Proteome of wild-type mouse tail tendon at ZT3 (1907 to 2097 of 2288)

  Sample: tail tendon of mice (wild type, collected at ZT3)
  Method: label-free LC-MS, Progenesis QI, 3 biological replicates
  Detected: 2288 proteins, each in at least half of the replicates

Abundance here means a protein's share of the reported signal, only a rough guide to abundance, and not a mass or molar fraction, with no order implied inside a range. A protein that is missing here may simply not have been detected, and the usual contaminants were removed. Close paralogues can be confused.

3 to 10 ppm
  Actr10 – Actin-related protein 10
  Adss2 – Adenylosuccinate synthetase isozyme 2
  Agk – Acylglycerol kinase, mitochondrial
  Ago2 – Protein argonaute-2
  Ak2 – Adenylate kinase 2, mitochondrial
  Aldh3a1 – Aldehyde dehydrogenase, dimeric NADP-preferring
  Arf6 – ADP-ribosylation factor 6
  Arhgdib – Rho GDP-dissociation inhibitor 2
  Asah1 – Acid ceramidase
  Atp6v0d1 – V-type proton ATPase subunit d 1
  Atp6v1g1 – V-type proton ATPase subunit G 1
  Azgp1 – Zinc-alpha-2-glycoprotein
  C1qc – Complement C1q subcomponent subunit C
  Capn1 – Calpain-1 catalytic subunit
  Cers2 – Ceramide synthase 2
  Ckmt1 – Creatine kinase U-type, mitochondrial
  Clec10a – C-type lectin domain family 10 member A
  Cntf – Ciliary neurotrophic factor
  Copz2 – Coatomer subunit zeta-2
  Csnk2a1 – Casein kinase II subunit alpha
  Ctnnd1 – Catenin delta-1
  Ctsz – Cathepsin Z
  Dhrs3 – Short-chain dehydrogenase/reductase 3
  Dnaja1 – DnaJ homolog subfamily A member 1
  Emilin2 – EMILIN-2
  Eps8 – Putative uncharacterized protein
  Erlec1 – Endoplasmic reticulum lectin 1
  Fau – Ubiquitin-like domain-containing protein
  Fcgrt – IgG receptor FcRn large subunit p51
  Glipr2 – Golgi-associated plant pathogenesis-related protein 1
  Gm6598 – Uncharacterized protein
  Gmfb – Glia maturation factor beta
  Gpc4 – Glypican-4
  Grid2 – Glutamate receptor ionotropic, delta-2
  H13 – Minor histocompatibility antigen H13
  H2-Q10 – H-2 class I histocompatibility antigen, Q10 alpha chain
  Hdac6 – Putative uncharacterized protein
  Hk3 – Hexokinase-3
  Itgb5 – Integrin beta-5
  Lipa – Lysosomal acid lipase/cholesteryl ester hydrolase
  Lsp1 – Lymphocyte-specific protein 1
  Mag – Myelin-associated glycoprotein
  Mapre1 – Microtubule-associated protein RP/EB family member 1
  Matn4 – Matrilin-4
  Micu2 – Calcium uptake protein 2, mitochondrial
  Naga – Alpha-N-acetylgalactosaminidase
  Naxd – ATP-dependent (S)-NAD(P)H-hydrate dehydratase
  Ndufa4l2 – NADH dehydrogenase [ubiquinone] 1 alpha subcomplex subunit 4-like 2
  Ndufs8 – NADH dehydrogenase (Ubiquinone) Fe-S protein 8
  Nup62 – Putative uncharacterized protein
  Pc – Pyruvate carboxylase, mitochondrial
  Pdcd6 – Programmed cell death protein 6
  Pfdn2 – Prefoldin subunit 2
  Pfkl – ATP-dependent 6-phosphofructokinase, liver type
  Pgls – 6-phosphogluconolactonase
  Pofut2 – GDP-fucose protein O-fucosyltransferase 2
  Poglut3 – Protein O-glucosyltransferase 3
  Ppp2r2d – Serine/threonine-protein phosphatase 2A 55 kDa regulatory subunit B
  Ppp3cb – Serine/threonine-protein phosphatase
  Prorsd1 – Prolyl-tRNA synthetase associated domain-containing protein 1
  Prps2 – Ribose-phosphate pyrophosphokinase 2
  Psat1 – Phosphoserine aminotransferase
  Qsox1 – Sulfhydryl oxidase 1
  Ralyl – RNA-binding Raly-like protein
  Rpl26 – 60S ribosomal protein L26
  Rpl9-ps1
  Rps27l – Small ribosomal subunit protein eS27-like
  S100a1 – Protein S100
  S100a16 – Protein S100a16
  Sdf2 – Stromal cell-derived factor 2
  Serbp1 – Plasminogen activator inhibitor 1 RNA-binding protein
  Slc25a24 – Mitochondrial adenyl nucleotide antiporter SLC25A24
  Slc25a48 – Solute carrier family 25 member 48
  Slc6a11 – Transporter
  Stxbp1 – Syntaxin-binding protein 1
  Stxbp3 – Syntaxin-binding protein 3
  Syne3 – Nesprin-3
  Txndc12 – Thioredoxin domain-containing protein 12
  Uchl5 – Ubiquitin carboxyl-terminal hydrolase isozyme L5
  Vamp3 – Vesicle-associated membrane protein 3
  Ybx1 – Y box protein 1

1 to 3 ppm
  Abat – 4-aminobutyrate aminotransferase, mitochondrial
  Acadsb – Short/branched chain specific acyl-CoA dehydrogenase, mitochondrial
  Acan – Aggrecan core protein
  Acsf2 – Medium-chain acyl-CoA ligase ACSF2, mitochondrial
  Adss1 – Adenylosuccinate synthetase isozyme 1
  Alg5 – Dolichyl-phosphate beta-glucosyltransferase
  Alox5 – Polyunsaturated fatty acid 5-lipoxygenase
  Ang – Angiogenin
  Ankfy1 – Rabankyrin-5
  Apmap – Adipocyte plasma membrane-associated protein
  Apoc3 – Apolipoprotein C-III
  Arpc5l – Actin-related protein 2/3 complex subunit 5
  Atp6v0a1 – V-type proton ATPase 116 kDa subunit a 1
  AW551984 – AW551984 protein
  Bdh2 – 3-hydroxybutyrate dehydrogenase type 2
  Bpnt2 – Golgi-resident adenosine 3',5'-bisphosphate 3'-phosphatase
  Btf3l4 – Transcription factor BTF3
  Cdo1 – Cysteine dioxygenase type 1
  Chmp4b – Charged multivesicular body protein 4b
  Cops2 – COP9 signalosome complex subunit 2
  Cops5 – COP9 signalosome complex subunit 5
  COX2 – Cytochrome c oxidase subunit 2
  Crip2 – Cysteine-rich protein 2
  Ctsa – Lysosomal protective protein
  Ctsk – Cathepsin K
  Eif3f – Eukaryotic translation initiation factor 3 subunit F
  Eif4a3 – Eukaryotic initiation factor 4A-III
  Eif6 – Eukaryotic translation initiation factor 6
  Eml4 – Echinoderm microtubule-associated protein-like 4
  Enpep – Glutamyl aminopeptidase
  Erlin2 – Erlin-2
  Fam171b – Protein FAM171B
  Fam188b – Protein FAM188B
  Fmo2 – Dimethylaniline monooxygenase [N-oxide-forming] 2
  G3bp1 – Ras GTPase-activating protein-binding protein 1
  Gabarap – Gamma-aminobutyric acid receptor-associated protein
  Galk2 – N-acetylgalactosamine kinase
  Gda – Guanine deaminase
  Gfpt1 – Glutamine--fructose-6-phosphate aminotransferase [isomerizing] 1
  Glrx – Glutaredoxin-1
  Gm6994 – Uncharacterized protein
  Gng4 – Guanine nucleotide-binding protein subunit gamma
  Grb2 – Growth factor receptor-bound protein 2
  Icam1 – Putative uncharacterized protein
  Ifi204 – Interferon-activable protein 204
  Lamtor3 – Ragulator complex protein LAMTOR3
  Lman2 – Vesicular integral-membrane protein VIP36
  Ltbp2 – Latent-transforming growth factor beta-binding protein 2
  Ltbp3 – Latent-transforming growth factor beta-binding protein 3
  Maoa – Amine oxidase [flavin-containing] A
  Mapkapk3 – MAP kinase-activated protein kinase 3
  Mcub – Calcium uniporter regulatory subunit MCUb, mitochondrial
  Mdp1 – Magnesium-dependent phosphatase 1
  Me1 – NADP-dependent malic enzyme
  Mrpl12 – Large ribosomal subunit protein bL12m
  Msto1 – Protein misato homolog 1
  Mxra8 – Matrix remodeling-associated protein 8
  Mybph – Myosin-binding protein H
  Ndufa4 – Cytochrome c oxidase subunit NDUFA4
  Ndufs5 – NADH dehydrogenase [ubiquinone] iron-sulfur protein 5
  Nek9 – Serine/threonine-protein kinase Nek9
  Nup93 – Putative uncharacterized protein
  Otub1 – Ubiquitin thioesterase OTUB1
  Pi4k2a – Phosphatidylinositol 4-kinase type 2-alpha
  Plbd2 – Putative phospholipase B-like 2
  Pnma3 – Paraneoplastic antigen Ma3 homolog
  Pon3 – Serum paraoxonase/lactonase 3
  Popdc3 – Popeye domain-containing protein 3
  Psmc4 – Putative uncharacterized protein
  Psmd1 – 26S proteasome non-ATPase regulatory subunit 1
  Psmd2 – Psmd2 protein
  Ptk7 – Inactive tyrosine-protein kinase 7
  Ptprc – Receptor-type tyrosine-protein phosphatase C
  Pycard – Apoptosis-associated speck-like protein-containing a CARD
  Pycr3 – Pyrroline-5-carboxylate reductase 3
  Rab12 – Ras-related protein Rab-12
  Rad23a – UV excision repair protein RAD23 homolog A
  Rbmx – RNA-binding motif protein, X chromosome
  Rcc2 – Protein RCC2
  Rhob – Rho-related GTP-binding protein RhoB
  Rpl31 – 60S ribosomal protein L31
  Sar1b – GTP-binding protein SAR1b
  Scarb2 – Lysosome membrane protein 2
  Sec61b – Protein transport protein Sec61 subunit beta
  Selenom – Selenoprotein M
  Serpinb1a – Leukocyte elastase inhibitor A
  Sf3b6 – Splicing factor 3B subunit 6
  Slc9a8 – Sodium/hydrogen exchanger
  Spon2 – Spondin-2
  Sqrdl – Sulfide:quinone oxidoreductase, mitochondrial
  Srpx – Sushi-repeat-containing protein SRPX
  Stab1 – Stabilin-1
  Stim1 – Stromal interaction molecule 1
  Stoml2 – Stomatin-like protein 2, mitochondrial
  Stx7 – Syntaxin-7
  Sun1 – SUN domain-containing protein 1
  Tiprl – TIP41-like protein
  Tmed3 – Transmembrane emp24 domain-containing protein 3
  Tmx1 – Thioredoxin-related transmembrane protein 1
  Tom1l2 – TOM1-like protein 2
  Trim11 – E3 ubiquitin-protein ligase TRIM11
  Trnt1 – CCA tRNA nucleotidyltransferase 1, mitochondrial
  Tsnax – Translin-associated protein X
  Ube2m – NEDD8-conjugating enzyme Ubc12
  Ubqln1 – Ubiquilin-1
  Ufc1 – Ubiquitin-fold modifier conjugating enzyme 1, isoform CRA_c
  Vamp2 – Vesicle-associated membrane protein 2
  Vbp1 – Vbp1 protein
  Vps29 – Vacuolar protein sorting-associated protein 29
  Wars1 – Tryptophan--tRNA ligase, cytoplasmic